Probable short-chain dehydrogenase (PA14_51090), Pseudomonas aeruginosa

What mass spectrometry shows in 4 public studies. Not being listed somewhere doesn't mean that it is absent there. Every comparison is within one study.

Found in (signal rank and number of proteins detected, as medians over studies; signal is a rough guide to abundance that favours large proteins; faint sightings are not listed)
  cultured cells	#1600 of 2800 (3 studies, 1100 to 2200)

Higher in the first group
  nutrient-replete growth vs 48 h nitrogen starvation — Pseudomonas aeruginosa UCBPP-PA14 cells in MOPS minimal medium — 4.4x (n=4)
  6 h vs 1 h of growth — Pseudomonas aeruginosa PA14 liquid cultures — 2.1x (n=4)
  10 h vs 1 h of growth — Pseudomonas aeruginosa PA14 liquid cultures — 2.2x (n=4)